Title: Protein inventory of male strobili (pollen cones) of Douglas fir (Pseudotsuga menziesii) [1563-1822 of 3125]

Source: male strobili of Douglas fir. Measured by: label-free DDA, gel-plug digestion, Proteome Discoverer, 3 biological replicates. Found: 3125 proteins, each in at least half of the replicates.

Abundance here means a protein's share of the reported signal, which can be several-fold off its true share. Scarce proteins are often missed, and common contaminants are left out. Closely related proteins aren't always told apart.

Rank	Id	Name	Share (ppm)	Seen in
1563	PSME_00011256-RA	Chaperone binding,ATPase activators	78	3/3
1564	PSME_00028352-RA	seed biotin-containing protein SBP65	78	3/3
1565	PSME_00002107-RA	DNA replication licensing factor MCM3	78	3/3
1566	PSME_00016677-RA	Eukaryotic translation initiation factor-related, putative isoform 3	78	3/3
1567	PSME_00032134-RA	probable prolyl 4-hydroxylase 6	78	3/3
1568	PSME_00035590-RA	PTI1-like tyrosine-protein kinase 1 isoform X1	78	3/3
1569	PSME_00012696-RA	heterogeneous nuclear ribonucleoprotein Q-like	77	3/3
1570	PSME_00000116-RA	YTH domain-containing family protein 1 isoform X1	77	3/3
1571	PSME_00053409-RA		77	3/3
1572	PSME_00034549-RA	nicastrin	77	3/3
1573	PSME_00033245-RA	dihydroflavonol-4-reductase	77	3/3
1574	PSME_00001805-RA	mitochondrial acidic protein MAM33-like	77	3/3
1575	PSME_00019374-RA	vacuolar protein sorting-associated protein VTA1 homolog	77	3/3
1576	PSME_00050168-RA	deoxyuridine 5'-triphosphate nucleotidohydrolase	77	3/3
1577	PSME_00040980-RA	5-oxoprolinase	76	3/3
1578	PSME_00042465-RA	uninformative	76	3/3
1579	PSME_00009207-RA	endoplasmic reticulum-Golgi intermediate compartment protein 3	76	3/3
1580	PSME_00053840-RA	60S ribosomal protein L31	76	3/3
1581	PSME_00000864-RA	glutathione S-transferase L3-like isoform X1	76	3/3
1582	PSME_00022629-RA	beta-hexosaminidase 2	76	3/3
1583	PSME_00017758-RA	Plastid developmental protein DAG	76	3/3
1584	PSME_00029245-RA	zeaxanthin epoxidase, chloroplastic-like isoform X1	76	3/3
1585	PSME_00037866-RA	adipocyte plasma membrane-associated protein-like	76	3/3
1586	PSME_00015624-RA	probable inactive receptor kinase At5g58300	75	3/3
1587	PSME_00038428-RA	chloride conductance regulatory protein ICln	75	3/3
1588	PSME_00034449-RA	G2484-1 protein, putative isoform 1	75	3/3
1589	PSME_00013355-RA	threonine--tRNA ligase, mitochondrial	75	3/3
1590	PSME_00015638-RA	vacuolar protein sorting-associated protein 4B-like	75	3/3
1591	PSME_00014571-RA	serine/threonine-protein phosphatase 5	75	3/3
1592	PSME_00023257-RA	vacuolar protein sorting-associated protein 4-like	75	3/3
1593	PSME_00043085-RA	pathogenesis-related protein 5-like	75	3/3
1594	PSME_00015628-RA	60S ribosomal protein L27-3	75	3/3
1595	PSME_00011204-RA	alcohol dehydrogenase 1-like	75	3/3
1596	PSME_00023288-RA	serine carboxypeptidase-like 45	75	3/3
1597	PSME_00013611-RA	probable fructokinase-6, chloroplastic	75	3/3
1598	PSME_00000241-RA	translation initiation factor eIF-2B subunit beta isoform X2	75	3/3
1599	PSME_00000873-RA	DNA-directed RNA polymerase II subunit 1	74	3/3
1600	PSME_00005308-RA	histone deacetylase HDT2-like	74	3/3
1601	PSME_00013478-RA	SEC12-like protein 2	74	3/3
1602	PSME_00025842-RA	internal alternative NAD(P)H-ubiquinone oxidoreductase A1, mitochondrial-like	74	3/3
1603	PSME_00006238-RA	glucose-1-phosphate adenylyltransferase large subunit 1	74	3/3
1604	PSME_00005438-RA	60S ribosomal protein L17-2	74	3/3
1605	PSME_00013324-RA	lipase-like PAD4	74	3/3
1606	PSME_00001918-RA	serine/threonine-protein phosphatase 2A 65 kDa regulatory subunit A beta isoform	74	3/3
1607	PSME_00004437-RA	aminopeptidase M1	74	3/3
1608	PSME_00050779-RA	protein SUPPRESSOR OF GENE SILENCING 3-like	74	3/3
1609	PSME_00018706-RA	IST1-like protein	74	3/3
1610	PSME_00023538-RA		74	3/3
1611	PSME_00018305-RA	probable nucleoredoxin 1	74	3/3
1612	PSME_00000168-RA	villin-3	74	3/3
1613	PSME_00056544-RA	dirigent protein 22-like	74	3/3
1614	PSME_00003973-RA	ABC transporter F family member 3	73	3/3
1615	PSME_00019161-RA	aspartic proteinase Asp1	73	3/3
1616	PSME_00016743-RA	alpha-1,4 glucan phosphorylase L-2 isozyme, chloroplastic/amyloplastic	73	3/3
1617	PSME_00048930-RA	21 kDa protein	73	3/3
1618	PSME_00037608-RA	small glutamine-rich tetratricopeptide repeat-containing protein-like	73	3/3
1619	PSME_00009614-RA	lysosomal beta glucosidase-like	73	3/3
1620	PSME_00028919-RA	probable signal peptidase complex subunit 2	73	3/3
1621	PSME_00046623-RA	12-oxophytodienoate reductase 7	73	3/3
1622	PSME_00012569-RA	Chain A family protein	73	3/3
1623	PSME_00013055-RA	late embryogenesis abundant D-like protein	73	3/3
1624	PSME_00021857-RA	photosystem I P700 apoprotein A1 (chloroplast)	73	3/3
1625	PSME_00001948-RA	26S protease regulatory subunit 7	73	3/3
1626	PSME_00007206-RA	protein BONZAI 1-like	72	3/3
1627	PSME_00015665-RA	IAA-amino acid hydrolase ILR1-like 5 isoform X1	72	3/3
1628	PSME_00033524-RA	L-type lectin-domain containing receptor kinase IV.4-like	72	3/3
1629	PSME_00013533-RA	protoporphyrinogen oxidase, mitochondrial isoform X1	72	3/3
1630	PSME_00032898-RA	aldose 1-epimerase	72	3/3
1631	PSME_00021893-RA	not_annotated	72	3/3
1632	PSME_00032043-RA	Mitochondrial ATP synthase subunit G protein	72	3/3
1633	PSME_00017671-RA	tubulin beta-8 chain	71	3/3
1634	PSME_00028197-RA	glycine--tRNA ligase 1, mitochondrial-like	71	3/3
1635	PSME_00026247-RA	Lipid transfer protein	71	2/3
1636	PSME_00007380-RA	probable adenylate kinase 1, chloroplastic	71	3/3
1637	PSME_00045933-RA	urease accessory protein G isoform X1	71	3/3
1638	PSME_00041811-RA	serine/threonine-protein phosphatase BSL3	71	3/3
1639	PSME_00018174-RA	not_annotated	71	3/3
1640	PSME_00017072-RA	proteasome subunit alpha type, putative	71	3/3
1641	PSME_00044855-RA	GDSL esterase/lipase At1g09390	71	3/3
1642	PSME_00039273-RA	glutathione S-transferase F10-like	71	3/3
1643	PSME_00037712-RA	Tetratricopeptide repeat protein 1	71	3/3
1644	PSME_00022532-RA	not_annotated	70	3/3
1645	PSME_00035623-RA	vacuolar protein sorting-associated protein 27 isoform X1	70	3/3
1646	PSME_00000781-RA	DNA gyrase subunit A	70	3/3
1647	PSME_00032957-RA	ribulose-phosphate 3-epimerase, cytoplasmic isoform	70	3/3
1648	PSME_00005124-RA	hexokinase-2-like	70	3/3
1649	PSME_00013870-RA	probable hydroxyacylglutathione hydrolase 2, chloroplast-like	70	3/3
1650	PSME_00034311-RA	glucan endo-1,3-beta-glucosidase 11-like isoform X1	70	3/3
1651	PSME_00020973-RA	random slug protein 5-like	69	3/3
1652	PSME_00011426-RA	SUN domain-containing protein 3 isoform X1	69	3/3
1653	PSME_00006653-RA	3-ketoacyl-CoA thiolase 2, peroxisomal isoform X1	69	3/3
1654	PSME_00036706-RA	DEAD-box ATP-dependent RNA helicase 37-like	69	3/3
1655	PSME_00014358-RA	beta-fructofuranosidase, insoluble isoenzyme CWINV1 isoform X1	69	3/3
1656	PSME_00048649-RA	heterogeneous nuclear ribonucleoprotein 1	69	3/3
1657	PSME_00019312-RA	PI-PLC X domain-containing protein At5g67130	69	3/3
1658	PSME_00011723-RA	protein trichome birefringence-like 2	69	3/3
1659	PSME_00011878-RA	short-chain dehydrogenase TIC 32, chloroplastic	69	3/3
1660	PSME_00012513-RA	glutamate decarboxylase 1	69	3/3
1661	PSME_00026747-RA	Sucrose phosphate synthase 3F isoform 5	69	3/3
1662	PSME_00001084-RA	probable serine/threonine-protein kinase At4g35230	68	3/3
1663	PSME_00032984-RA	serine carboxypeptidase-like 27	68	3/3
1664	PSME_00018920-RA	2-oxoglutarate dehydrogenase, mitochondrial-like	68	3/3
1665	PSME_00027085-RA	double-stranded RNA-binding protein 1-like	68	3/3
1666	PSME_00045006-RA	protein STRICTOSIDINE SYNTHASE-LIKE 6	68	3/3
1667	PSME_00041914-RA	glycine--tRNA ligase 1, mitochondrial-like	68	3/3
1668	PSME_00037418-RA	mavicyanin	68	3/3
1669	PSME_00017907-RA	lysM domain-containing GPI-anchored protein 1 isoform X1	68	3/3
1670	PSME_00044683-RA	ran-binding protein 10-like isoform X2	68	3/3
1671	PSME_00006796-RA	U2 small nuclear ribonucleoprotein B''	68	3/3
1672	PSME_00023563-RA	Core-2/I-branching beta-1,6-N-acetylglucosaminyltransferase family protein	67	3/3
1673	PSME_00000424-RA	WD repeat-containing protein 43-like	67	3/3
1674	PSME_00002903-RA	heparanase, putative	67	3/3
1675	PSME_00042998-RA	ankyrin repeat and SAM domain-containing protein 6 isoform X1	67	3/3
1676	PSME_00006788-RA	expansin-A8-like	67	3/3
1677	PSME_00050456-RA	single-stranded DNA-binding protein, mitochondrial	67	3/3
1678	PSME_00033547-RA	flavonoid 3',5'-methyltransferase-like	67	3/3
1679	PSME_00047468-RA	probable nucleoredoxin 1	67	3/3
1680	PSME_00020645-RA	protein TONNEAU 1a	67	3/3
1681	PSME_00001044-RA	topless-related protein 1 isoform X1	67	3/3
1682	PSME_00025892-RA	far upstream element-binding protein 1-like	67	3/3
1683	PSME_00016521-RA	electron transporter, putative	66	3/3
1684	PSME_00056597-RA	flavonoid glucosyltransferase	66	3/3
1685	PSME_00026049-RA	not_annotated	66	3/3
1686	PSME_00000783-RA	uroporphyrinogen decarboxylase	66	3/3
1687	PSME_00035685-RA	glycoside hydrolase family 79 amino-terminal domain protein	66	3/3
1688	PSME_00027953-RA	CLP protease proteolytic subunit 2	66	3/3
1689	PSME_00000090-RA	40S ribosomal protein S4-3	66	3/3
1690	PSME_00036777-RA	tryptophan synthase beta chain 1-like	66	3/3
1691	PSME_00006586-RA	expansin A10	66	3/3
1692	PSME_00041933-RA	probable bifunctional riboflavin biosynthesis protein RIBA 1, chloroplastic	66	3/3
1693	PSME_00025818-RA	CTP synthase-like isoform X1	66	3/3
1694	PSME_00001498-RA	glucan endo-1,3-beta-glucosidase 7	66	3/3
1695	PSME_00054019-RA	probable cinnamyl alcohol dehydrogenase 1	66	3/3
1696	PSME_00044853-RA	1-aminocyclopropane-1-carboxylate oxidase 5	66	3/3
1697	PSME_00000191-RA	probable receptor-like protein kinase At5g15080	66	3/3
1698	PSME_00006131-RA	V(D)J recombination-activating protein 2 isoform 3	66	3/3
1699	PSME_00051129-RA	ubiquitin carboxyl-terminal hydrolase isozyme L5-like	65	3/3
1700	PSME_00053956-RA	L-gulonolactone oxidase-like	65	3/3
1701	PSME_00045686-RA	lon protease homolog, mitochondrial-like, partial	65	3/3
1702	PSME_00040542-RA	ras-related protein RABA1f	65	3/3
1703	PSME_00047911-RA	calmodulin	65	3/3
1704	PSME_00030252-RA	probable enoyl-CoA hydratase, mitochondrial	65	3/3
1705	PSME_00041793-RA	mannose-1-phosphate guanylyltransferase 1	65	3/3
1706	PSME_00050096-RA	probable xyloglucan endotransglucosylase/hydrolase protein B	65	3/3
1707	PSME_00006091-RA	THUMP domain-containing protein 1 homolog	65	3/3
1708	PSME_00000597-RA	molybdopterin biosynthesis protein CNX1	65	3/3
1709	PSME_00017345-RA	oxysterol-binding protein-related protein 4C-like isoform X1	65	3/3
1710	PSME_00027809-RA	3-dehydroquinate synthase, chloroplastic	65	3/3
1711	PSME_00005541-RA	14-3-3-like protein D	65	3/3
1712	PSME_00034752-RA	protein phosphatase methylesterase 1 isoform X2	65	3/3
1713	PSME_00043197-RA	ras-related protein RABA5c-like	64	3/3
1714	PSME_00011579-RA	50S ribosomal protein L5, chloroplastic	64	3/3
1715	PSME_00045996-RA	Ketose-bisphosphate aldolase class-II family protein isoform 1	64	3/3
1716	PSME_00002673-RA	sister chromatid cohesion 1 protein 4	64	3/3
1717	PSME_00005680-RA	ADP,ATP carrier protein 3, mitochondrial	64	3/3
1718	PSME_00004841-RA	protein PEROXIN-4 isoform X1	64	3/3
1719	PSME_00017414-RA	peroxidase 41-like	64	3/3
1720	PSME_00043687-RA	eukaryotic initiation factor 4A-8	64	3/3
1721	PSME_00003876-RA	spermidine synthase 1	64	3/3
1722	PSME_00031527-RA	major allergen Pru ar 1	64	3/3
1723	PSME_00051840-RA	UF642 l-GalL-responsive protein 1	63	3/3
1724	PSME_00052718-RA	photosystem II 10 kDa polypeptide, chloroplastic	63	3/3
1725	PSME_00004503-RA	probable bifunctional methylthioribulose-1-phosphate dehydratase/enolase-phosphatase E1 1	63	3/3
1726	PSME_00003605-RA	asparagine--tRNA ligase, cytoplasmic 1 isoform X2	63	3/3
1727	PSME_00032897-RA	aldose 1-epimerase-like	63	3/3
1728	PSME_00005642-RA	probable phospholipid hydroperoxide glutathione peroxidase	63	3/3
1729	PSME_00003185-RA	WPP domain-interacting protein 2	63	3/3
1730	PSME_00056819-RA	ribosomal L1 domain-containing protein 1 isoform X1	63	3/3
1731	PSME_00001556-RA	not_annotated	63	3/3
1732	PSME_00015718-RA	3-isopropylmalate dehydrogenase 2, chloroplastic	63	3/3
1733	PSME_00004917-RA	probable acyl-activating enzyme 18, peroxisomal isoform X1	63	3/3
1734	PSME_00014058-RA	probable beta-D-xylosidase 6	63	3/3
1735	PSME_00054997-RA	BAHD acyltransferase DCR	63	3/3
1736	PSME_00041937-RA	UDP-glycosyltransferase 74E1	63	3/3
1737	PSME_00006659-RA	heat shock 70 kDa protein 14-like	62	3/3
1738	PSME_00002205-RA	asparagine--tRNA ligase, cytoplasmic 1-like	62	3/3
1739	PSME_00028689-RA	TIP41-like protein isoform X1	62	3/3
1740	PSME_00004358-RA	serine hydroxymethyltransferase 4 isoform X1	62	3/3
1741	PSME_00020289-RA	uridine kinase-like protein 1, chloroplastic isoform X2	62	3/3
1742	PSME_00023993-RA	Ras-related protein RABE1c	62	3/3
1743	PSME_00017523-RA	xyloglucan endotransglucosylase/hydrolase protein 9-like	62	3/3
1744	PSME_00002451-RA	RNA polymerase II degradation factor 1-like isoform X3	62	3/3
1745	PSME_00010785-RA	10 kDa chaperonin-like	62	3/3
1746	PSME_00053443-RA	2-Cys peroxiredoxin BAS1, chloroplastic	62	3/3
1747	PSME_00004525-RA	LOW QUALITY PROTEIN: protein FAM184A	62	3/3
1748	PSME_00016664-RA	WD repeat-containing protein 48	62	3/3
1749	PSME_00012704-RA	transmembrane emp24 domain-containing protein p24delta9	62	3/3
1750	PSME_00018543-RA	2-isopropylmalate synthase 2, chloroplastic-like	62	3/3
1751	PSME_00026799-RA	nucleolin	62	3/3
1752	PSME_00045612-RA	ABC transporter F family member 4-like	62	3/3
1753	PSME_00000102-RA	psbP domain-containing protein 1, chloroplastic isoform X1	62	3/3
1754	PSME_00031431-RA	U3 small nucleolar RNA-associated protein 18 homolog	61	3/3
1755	PSME_00020472-RA	O-fucosyltransferase family protein	61	3/3
1756	PSME_00003195-RA	photosystem II 44 kDa protein (chloroplast)	61	3/3
1757	PSME_00000817-RA	SAL1 phosphatase-like	61	3/3
1758	PSME_00010402-RA	serine carboxypeptidase-like 42	61	3/3
1759	PSME_00052581-RA	TOM1-like protein 2	61	3/3
1760	PSME_00004217-RA	mannosyl-oligosaccharide 1,2-alpha-mannosidase MNS3 isoform X2	61	3/3
1761	PSME_00053986-RA	cinnamoyl-CoA reductase 1-like	60	3/3
1762	PSME_00002667-RA	FCH domain only protein 1-like	60	3/3
1763	PSME_00009115-RA	heparanase-like protein 3 isoform X1	60	3/3
1764	PSME_00023616-RA	tubulin gamma-1 chain	60	3/3
1765	PSME_00033802-RA	clavaminate synthase-like protein At3g21360	60	3/3
1766	PSME_00020934-RA	hydroxyacylglutathione hydrolase cytoplasmic	60	3/3
1767	PSME_00014939-RA	Eukaryotic aspartyl protease family protein, putative isoform 1	60	3/3
1768	PSME_00026098-RA	fimbrin-2	60	3/3
1769	PSME_00023405-RA	protein STRICTOSIDINE SYNTHASE-LIKE 6	60	2/3
1770	PSME_00052104-RA	protein mago nashi homolog	60	3/3
1771	PSME_00001460-RA	ATP-dependent Clp protease proteolytic subunit 3, chloroplastic	60	3/3
1772	PSME_00042934-RA	FAS-associated factor 2	60	3/3
1773	PSME_00030837-RA	vacuolar-processing enzyme	60	3/3
1774	PSME_00004073-RA	Trypsin family protein	60	3/3
1775	PSME_00004141-RA	arginine--tRNA ligase, cytoplasmic	60	3/3
1776	PSME_00025506-RA	60S ribosomal protein L8, putative	60	3/3
1777	PSME_00033826-RA	allene oxide cyclase 2, chloroplastic-like	60	3/3
1778	PSME_00023621-RA	microtubule-associated protein TORTIFOLIA1-like	60	3/3
1779	PSME_00053853-RA	ABA-inducible protein PHV A1-like	59	3/3
1780	PSME_00006153-RA	transmembrane 9 superfamily member 4-like	59	3/3
1781	PSME_00031742-RA	COBRA-like protein 7	59	3/3
1782	PSME_00006195-RA	26S proteasome non-ATPase regulatory subunit 12 homolog A isoform X1	59	3/3
1783	PSME_00049627-RA	AP-4 complex subunit epsilon isoform X1	59	3/3
1784	PSME_00039551-RA	putative clathrin assembly protein At2g25430	59	3/3
1785	PSME_00046196-RA	ADP,ATP carrier protein 2, chloroplastic	59	3/3
1786	PSME_00025508-RA	40S ribosomal protein S10	59	3/3
1787	PSME_00041395-RA		59	3/3
1788	PSME_00033844-RA	uridine kinase-like protein 1, chloroplastic	58	3/3
1789	PSME_00055738-RA	pathogenesis-related protein 5-like	58	3/3
1790	PSME_00025895-RA	probable LRR receptor-like serine/threonine-protein kinase At5g59680	58	3/3
1791	PSME_00005472-RA	long chain acyl-CoA synthetase 4	58	3/3
1792	PSME_00038197-RA	gamma-D-glutamyl-meso-diaminopimelate peptidase	58	3/3
1793	PSME_00000791-RA	putative oxidoreductase C1F5.03c	58	3/3
1794	PSME_00016744-RA	60S ribosomal protein L32-1	58	2/3
1795	PSME_00047111-RA	transcription factor Pur-alpha 1-like isoform X1	58	3/3
1796	PSME_00039787-RA	not_annotated	58	3/3
1797	PSME_00052443-RA	allene oxide synthase	58	3/3
1798	PSME_00011959-RA	ER membrane protein complex subunit 4	58	3/3
1799	PSME_00050131-RA	serine hydroxymethyltransferase 4-like	58	3/3
1800	PSME_00043205-RA	piriformospora indica-insensitive protein 2	58	3/3
1801	PSME_00053212-RA	caldesmon-like isoform X2	58	3/3
1802	PSME_00009407-RA	LOW QUALITY PROTEIN: chromatin modification-related protein eaf-1-like	58	3/3
1803	PSME_00002049-RA	E3 ubiquitin-protein ligase RGLG1-like	58	3/3
1804	PSME_00052572-RA	zerumbone synthase	58	3/3
1805	PSME_00043417-RA	probable 6-phosphogluconolactonase 4, chloroplastic-like	58	3/3
1806	PSME_00029681-RA	nifU-like N-terminal domain-containing protein	58	3/3
1807	PSME_00035355-RA	multiple organellar RNA editing factor 2, chloroplastic-like	57	3/3
1808	PSME_00016393-RA	ribosome maturation protein SBDS	57	3/3
1809	PSME_00018464-RA	malate dehydrogenase	57	3/3
1810	PSME_00020871-RA	dnaJ homolog subfamily C member 2	57	3/3
1811	PSME_00034634-RA	dolichyl-diphosphooligosaccharide--protein glycosyltransferase subunit STT3B	57	3/3
1812	PSME_00048787-RA	peroxidase 40	57	3/3
1813	PSME_00018749-RA	LOW QUALITY PROTEIN: GMP synthase	57	3/3
1814	PSME_00005462-RA	leucine-rich repeat extensin-like protein 5	57	3/3
1815	PSME_00015034-RA	UDP-sugar pyrophosphorylase	57	3/3
1816	PSME_00001073-RA	alcohol dehydrogenase 1	57	3/3
1817	PSME_00006978-RA	nucleolin	57	3/3
1818	PSME_00003251-RA	large subunit GTPase 1 homolog	57	3/3
1819	PSME_00040697-RA	LOW QUALITY PROTEIN: probable phosphomutase PMU1	57	3/3
1820	PSME_00000033-RA	probable protein arginine N-methyltransferase 1	57	3/3
1821	PSME_00037499-RA	37S ribosomal protein S9, mitochondrial	56	3/3
1822	PSME_00041897-RA	Bifunctional aspartokinase/homoserine dehydrogenase	56	3/3